== Protein abundance in isolated glomeruli from wild-type mice (rows 1–243 of 6323) ==

Glomeruli, the filtering units of the kidney, were isolated from wild-type mice and their proteins measured by label-free mass spectrometry. A glomerulus holds podocytes, glomerular endothelial cells and mesangial cells around a specialised basement membrane. These animals served as controls for mice lacking the podocyte protein THSD7A, an autoantigen in membranous nephropathy.

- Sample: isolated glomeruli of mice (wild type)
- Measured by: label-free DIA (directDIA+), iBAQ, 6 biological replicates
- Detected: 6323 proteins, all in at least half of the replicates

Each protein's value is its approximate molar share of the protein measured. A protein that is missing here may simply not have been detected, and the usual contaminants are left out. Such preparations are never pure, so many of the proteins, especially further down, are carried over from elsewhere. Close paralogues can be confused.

gene	accession	protein name	abundance (%)
H4c1	P62806	Histone H4	18
Ppia	P17742	Peptidyl-prolyl cis-trans isomerase A	3
H2ac20	Q64523	Histone H2A type 2-C	2.8
Acta2	P62737	Actin, aortic smooth muscle	2.4
H1-3	P43277	Histone H1.3	1.4
Actb	P60710	Actin, cytoplasmic 1	1.1
H1-4	P43274	Histone H1.4	1
Vim	P20152	Vimentin	0.9
Myl6	Q60605	Myosin light polypeptide 6	0.87
H1-0	P10922	Histone H1.0	0.86
Tubb4b	P68372	Tubulin beta-4B chain	0.86
Hba	P01942	Hemoglobin subunit alpha	0.82
Ehd3	Q9QXY6	EH domain-containing protein 3	0.82
Podxl	Q9R0M4	Podocalyxin	0.62
Hbb-b1	P02088	Hemoglobin subunit beta-1	0.61
Tmsb10	Q6ZWY8	Thymosin beta-10	0.57
Actn1	Q7TPR4	Alpha-actinin-1	0.47
Rps18	P62270	Small ribosomal subunit protein uS13	0.47
Vcl	Q64727	Vinculin	0.47
Nherf2	Q9JHL1	Na(+)/H(+) exchange regulatory cofactor NHE-RF2	0.46
Fhl2	O70433	Four and a half LIM domains protein 2	0.44
Actn4	P57780	Alpha-actinin-4	0.43
Tpm3	P21107	Tropomyosin alpha-3 chain	0.43
Pfn1	P62962	Profilin-1	0.41
Eef1a1	P10126	Elongation factor 1-alpha 1	0.41
Sod1	P08228	Superoxide dismutase [Cu-Zn]	0.41
Hspa8	P63017	Heat shock cognate 71 kDa protein	0.37
Rpl14	Q9CR57	Large ribosomal subunit protein eL14	0.37
Prdx5	P99029	Peroxiredoxin-5, mitochondrial	0.37
Tagln2	Q9WVA4	Transgelin-2	0.36
Prdx1	P35700	Peroxiredoxin-1	0.36
Rps20	P60867	Small ribosomal subunit protein uS10	0.36
Crip2	Q9DCT8	Cysteine-rich protein 2	0.36
Clic5	Q8BXK9	Chloride intracellular channel protein 5	0.34
Rdx	P26043	Radixin	0.34
Nid1	P10493	Nidogen-1	0.32
Arhgdia	Q99PT1	Rho GDP-dissociation inhibitor 1	0.32
Rpl28	P41105	Large ribosomal subunit protein eL28	0.32
Tinagl1	Q99JR5	Tubulointerstitial nephritis antigen-like	0.32
Rpl12	P35979	Large ribosomal subunit protein uL11	0.31
Dpysl2	O08553	Dihydropyrimidinase-related protein 2	0.31
Tuba1b	P05213	Tubulin alpha-1B chain	0.3
Myh9	Q8VDD5	Myosin-9	0.3
Tmod3	Q9JHJ0	Tropomodulin-3	0.3
Cfl1	P18760	Cofilin-1	0.3
Snrpd3	P62320	Small nuclear ribonucleoprotein Sm D3	0.3
Arpc5	Q9CPW4	Actin-related protein 2/3 complex subunit 5	0.3
Rps7	P62082	Small ribosomal subunit protein eS7	0.3
Rps17	P63276	Small ribosomal subunit protein eS17	0.3
Hmgb1	P63158	High mobility group protein B1	0.3
Lamb2	Q61292	Laminin subunit beta-2	0.29
Rpl27a	P14115	Large ribosomal subunit protein uL15	0.28
Aldoa	P05064	Fructose-bisphosphate aldolase A	0.28
Hspe1	Q64433	10 kDa heat shock protein, mitochondrial	0.28
Pgam1	Q9DBJ1	Phosphoglycerate mutase 1	0.27
Mdh1	P14152	Malate dehydrogenase, cytoplasmic	0.27
Itgb1	P09055	Integrin beta-1	0.26
Rps28	P62858	Small ribosomal subunit protein eS28	0.26
Rpl10	Q6ZWV3	Large ribosomal subunit protein uL16	0.25
Sh3bgrl3	Q91VW3	SH3 domain-binding glutamic acid-rich-like protein 3	0.25
Gapdh	P16858	Glyceraldehyde-3-phosphate dehydrogenase	0.25
Lmna	P48678	Prelamin-A/C	0.25
Rps14	P62264	Small ribosomal subunit protein uS11	0.25
Tpm4	Q6IRU2	Tropomyosin alpha-4 chain	0.24
Atp5pd	Q9DCX2	ATP synthase peripheral stalk subunit d, mitochondrial	0.24
Mdh2	P08249	Malate dehydrogenase, mitochondrial	0.24
Tln1	P26039	Talin-1	0.24
Alb	P07724	Albumin	0.24
H1-5	P43276	Histone H1.5	0.24
Ywhab	Q9CQV8	14-3-3 protein beta/alpha	0.24
Atp5me	Q06185	ATP synthase F(0) complex subunit e, mitochondrial	0.24
Eno1	P17182	Alpha-enolase	0.23
Rps25	P62852	Small ribosomal subunit protein eS25	0.23
Myl12b	Q3THE2	Myosin regulatory light chain 12B	0.23
Rps6	P62754	Small ribosomal subunit protein eS6	0.23
Srsf3	P84104	Serine/arginine-rich splicing factor 3	0.22
Pura	P42669	Transcriptional activator protein Pur-alpha	0.22
Ywhaz	P63101	14-3-3 protein zeta/delta	0.22
Rps27a	P62983	Ubiquitin-ribosomal protein eS31 fusion protein	0.22
H2ax	P27661	Histone H2AX	0.21
Rps8	P62242	Small ribosomal subunit protein eS8	0.21
Cox6a1	P43024	Cytochrome c oxidase subunit 6A1, mitochondrial	0.21
Arpc5l	Q9D898	Actin-related protein 2/3 complex subunit 5-like protein	0.2
Atp5f1b	P56480	ATP synthase F(1) complex catalytic subunit beta, mitochondrial	0.2
Gchfr	P99025	GTP cyclohydrolase 1 feedback regulatory protein	0.2
Rpl7a	P12970	Large ribosomal subunit protein eL8	0.2
Rpl6	P47911	Large ribosomal subunit protein eL6	0.2
Hint1	P70349	Adenosine 5'-monophosphoramidase HINT1	0.2
Myl6b	Q8CI43	Myosin light chain 6B	0.2
Rpl30	P62889	Large ribosomal subunit protein eL30	0.2
Gsn	P13020	Gelsolin	0.19
Hnrnpa3	Q8BG05	Heterogeneous nuclear ribonucleoprotein A3	0.19
H3c1	P68433	Histone H3.1	0.19
Ilk	O55222	Scaffold protein ILK	0.19
Hbb-b2	P02089	Hemoglobin subunit beta-2	0.19
Rpl22	P67984	Large ribosomal subunit protein eL22	0.18
Synpo	Q8CC35	Synaptopodin	0.18
Pdlim2	Q8R1G6	PDZ and LIM domain protein 2	0.18
Dbi	P31786	Acyl-CoA-binding protein	0.18
Nme2	Q01768	Nucleoside diphosphate kinase B	0.18
Vdac1	Q60932	Non-selective voltage-gated ion channel VDAC1	0.18
Rps16	P14131	Small ribosomal subunit protein uS9	0.18
Ftl1	P29391	Ferritin light chain 1	0.18
Aif1l	Q9EQX4	Allograft inflammatory factor 1-like	0.17
S100a10	P08207	Protein S100-A10	0.17
Gstm1	P10649	Glutathione S-transferase Mu 1	0.17
Arpc4	P59999	Actin-related protein 2/3 complex subunit 4	0.17
Rpl4	Q9D8E6	Large ribosomal subunit protein uL4	0.17
Anxa2	P07356	Annexin A2	0.17
Rpl24	Q8BP67	Large ribosomal subunit protein eL24	0.16
Csrp1	P97315	Cysteine and glycine-rich protein 1	0.16
Rps19	Q9CZX8	Small ribosomal subunit protein eS19	0.16
Atp5f1a	Q03265	ATP synthase F(1) complex subunit alpha, mitochondrial	0.16
Snrpe	P62305	Small nuclear ribonucleoprotein E	0.16
Rpl9	P51410	Large ribosomal subunit protein uL6	0.15
Hnrnpa2b1	O88569	Heterogeneous nuclear ribonucleoproteins A2/B1	0.15
Flna	Q8BTM8	Filamin-A	0.15
Hspa5	P20029	Endoplasmic reticulum chaperone BiP	0.15
Dynlrb1	P62627	Dynein light chain roadblock-type 1	0.15
Pkm	P52480	Pyruvate kinase PKM	0.15
Rbm3	O89086	RNA-binding protein 3	0.15
Pgk1	P09411	Phosphoglycerate kinase 1	0.15
Capza1	P47753	F-actin-capping protein subunit alpha-1	0.15
Rhoa	Q9QUI0	Transforming protein RhoA	0.14
Pdia3	P27773	Protein disulfide-isomerase A3	0.14
Anxa1	P10107	Annexin A1	0.14
Cox6b1	P56391	Cytochrome c oxidase subunit 6B1	0.14
Crip1	P63254	Cysteine-rich protein 1	0.14
Tpi1	P17751	Triosephosphate isomerase	0.14
Rpl26	P61255	Large ribosomal subunit protein uL24	0.14
Myl9	Q9CQ19	Myosin regulatory light polypeptide 9	0.14
Hnrnpd	Q60668	Heterogeneous nuclear ribonucleoprotein D0	0.14
Clic4	Q9QYB1	Chloride intracellular channel protein 4	0.14
Ly6c1	P0CW02	Lymphocyte antigen 6C1	0.13
Txn	P10639	Thioredoxin	0.13
Gng12	Q9DAS9	Guanine nucleotide-binding protein G(I)/G(S)/G(O) subunit gamma-12	0.13
Rpsa	P14206	Small ribosomal subunit protein uS2	0.13
Dstn	Q9R0P5	Destrin	0.13
Gimap4	Q99JY3	GTPase IMAP family member 4	0.13
Lamc1	P02468	Laminin subunit gamma-1	0.12
Hnrnpk	P61979	Heterogeneous nuclear ribonucleoprotein K	0.12
Rpl36	P47964	Large ribosomal subunit protein eL36	0.12
Macroh2a1	Q9QZQ8	Core histone macro-H2A.1	0.12
Park7	Q99LX0	Parkinson disease protein 7 homolog	0.12
Anxa5	P48036	Annexin A5	0.12
Acat1	Q8QZT1	Acetyl-CoA acetyltransferase, mitochondrial	0.12
Rpl11	Q9CXW4	Large ribosomal subunit protein uL5	0.12
Acaa2	Q8BWT1	3-ketoacyl-CoA thiolase, mitochondrial	0.12
Erh	P84089	Enhancer of rudimentary homolog	0.12
Tubb2a	Q7TMM9	Tubulin beta-2A chain	0.11
Rpl13a	P19253	Large ribosomal subunit protein uL13	0.11
Atp5po	Q9DB20	ATP synthase peripheral stalk subunit OSCP, mitochondrial	0.11
Ak1	Q9R0Y5	Adenylate kinase isoenzyme 1	0.11
Rps4x	P62702	Small ribosomal subunit protein eS4	0.11
Septin7	O55131	Septin-7	0.11
Vdac2	Q60930	Non-selective voltage-gated ion channel VDAC2	0.11
H1-1	P43275	Histone H1.1	0.11
Gmfb	Q9CQI3	Glia maturation factor beta	0.11
Ywhaq	P68254	14-3-3 protein theta	0.11
Rpl13	P47963	Large ribosomal subunit protein eL13	0.11
Hspb1	P14602	Heat shock protein beta-1	0.11
Cald1	E9QA15	Caldesmon 1	0.11
Lama5	Q61001	Laminin subunit alpha-5	0.11
Gnb1	P62874	Guanine nucleotide-binding protein G(I)/G(S)/G(T) subunit beta-1	0.1
Gpx1	P11352	Glutathione peroxidase 1	0.1
Npm1	Q61937	Nucleophosmin	0.1
Fkbp1a	P26883	Peptidyl-prolyl cis-trans isomerase FKBP1A	0.1
Lpp	Q8BFW7	Lipoma-preferred partner homolog	0.1
Rpl18a	P62717	Large ribosomal subunit protein eL20	0.1
Cox5a	P12787	Cytochrome c oxidase subunit 5A, mitochondrial	0.1
Tkt	P40142	Transketolase	0.1
Atp5pf	P97450	ATP synthase peripheral stalk subunit F6, mitochondrial	0.099
Nid2	O88322	Nidogen-2	0.098
Glo1	Q9CPU0	Lactoylglutathione lyase	0.098
Anp32a	O35381	Acidic leucine-rich nuclear phosphoprotein 32 family member A	0.098
Rps3a	P97351	Small ribosomal subunit protein eS1	0.097
H2ac21	Q64522	Histone H2A type 2-B	0.097
Ran	P62827	GTP-binding nuclear protein Ran	0.095
Rpl7	P14148	Large ribosomal subunit protein uL30	0.094
Hnrnpm	Q9D0E1	Heterogeneous nuclear ribonucleoprotein M	0.094
Etfa	Q99LC5	Electron transfer flavoprotein subunit alpha, mitochondrial	0.093
Ckb	Q04447	Creatine kinase B-type	0.091
Vcp	Q01853	Transitional endoplasmic reticulum ATPase	0.09
Dusp3	Q9D7X3	Dual specificity protein phosphatase 3	0.09
Lmnb1	P14733	Lamin-B1	0.089
Rpl10a	P53026	Large ribosomal subunit protein uL1	0.089
Prdx6	O08709	Peroxiredoxin-6	0.089
Atp5mf	P56135	ATP synthase F(0) complex subunit f, mitochondrial	0.089
Septin2	P42208	Septin-2	0.089
Vat1	Q62465	Synaptic vesicle membrane protein VAT-1 homolog	0.087
Eef1b	O70251	Elongation factor 1-beta	0.086
Bcam	Q9R069	Basal cell adhesion molecule	0.086
Lims1	Q99JW4	LIM and senescent cell antigen-like-containing domain protein 1	0.086
Eef1d	P57776	Elongation factor 1-delta	0.085
Hspg2	Q05793	Basement membrane-specific heparan sulfate proteoglycan core protein	0.085
Serpinh1	P19324	Serpin H1	0.085
Ostf1	Q62422	Osteoclast-stimulating factor 1	0.084
P4hb	P09103	Protein disulfide-isomerase	0.084
Fabp4	P04117	Fatty acid-binding protein, adipocyte	0.083
Snx3	O70492	Sorting nexin-3	0.083
Hnrnpc	Q9Z204	Heterogeneous nuclear ribonucleoproteins C1/C2	0.082
Eva1b	Q8K2Y3	Protein eva-1 homolog B	0.082
Atp1a1	Q8VDN2	Sodium/potassium-transporting ATPase subunit alpha-1	0.082
Itga3	Q62470	Integrin alpha-3	0.081
Rpl38	Q9JJI8	Large ribosomal subunit protein eL38	0.081
Cnn2	Q08093	Calponin-2	0.08
Banf1	O54962	Barrier-to-autointegration factor	0.08
Hnrnpu	Q8VEK3	Heterogeneous nuclear ribonucleoprotein U	0.08
Tubb5	P99024	Tubulin beta-5 chain	0.079
Cmpk1	Q9DBP5	UMP-CMP kinase	0.078
Rap1a	P62835	Ras-related protein Rap-1A	0.078
Uqcrh	P99028	Cytochrome b-c1 complex subunit 6, mitochondrial	0.077
Sri	Q6P069	Sorcin	0.077
Ube2v1	Q9CZY3	Ubiquitin-conjugating enzyme E2 variant 1	0.077
Aco2	Q99KI0	Aconitate hydratase, mitochondrial	0.076
Hadha	Q8BMS1	Trifunctional enzyme subunit alpha, mitochondrial	0.076
Rpl32	P62911	Large ribosomal subunit protein eL32	0.075
Lmcd1	Q8VEE1	LIM and cysteine-rich domains protein 1	0.073
Rpl23	P62830	Large ribosomal subunit protein uL14	0.073
S100a11	P50543	Protein S100-A11	0.072
Cox6c	Q9CPQ1	Cytochrome c oxidase subunit 6C	0.072
Tjp1	P39447	Tight junction protein 1	0.072
Sntb2	Q61235	Beta-2-syntrophin	0.072
Ptms	Q9D0J8	Parathymosin	0.072
Rps9	Q6ZWN5	Small ribosomal subunit protein uS4	0.071
Gnb2	P62880	Guanine nucleotide-binding protein G(I)/G(S)/G(T) subunit beta-2	0.071
Sdhb	Q9CQA3	Succinate dehydrogenase [ubiquinone] iron-sulfur subunit, mitochondrial	0.071
Snrpf	P62307	Small nuclear ribonucleoprotein F	0.071
Lsm3	P62311	U6 snRNA-associated Sm-like protein LSm3	0.071
Exoc3l2	D3YUP5	Exocyst complex component 3-like 2	0.07
Gatd3	Q9D172	Glutamine amidotransferase-like class 1 domain-containing protein 3, mitochondrial	0.07
Dld	O08749	Dihydrolipoyl dehydrogenase, mitochondrial	0.07
Rpl8	P62918	Large ribosomal subunit protein uL2	0.069
Etfb	Q9DCW4	Electron transfer flavoprotein subunit beta	0.069
Rpl34	Q9D1R9	Large ribosomal subunit protein eL34	0.068
Kras	P32883	GTPase KRas	0.068
H3c2	P84228	Histone H3.2	0.068
Pcbp1	P60335	Poly(rC)-binding protein 1	0.067
Hsp90b1	P08113	Endoplasmin	0.067
Ppib	P24369	Peptidyl-prolyl cis-trans isomerase B	0.066
Gstp1	P19157	Glutathione S-transferase P 1	0.066
Rpl35	Q6ZWV7	Large ribosomal subunit protein uL29	0.066
Atox1	O08997	Copper transport protein ATOX1	0.065

Several podocyte proteins rank highly, including podocalyxin, NHERF2, CLIC5 and alpha-actinin-4. Basement membrane components such as laminin beta-2, nidogen-1 and TINAGL1 also appear, along with smooth-muscle actin that is likely from mesangial cells or attached arterioles. Hemoglobin comes from blood trapped in the glomerular capillaries.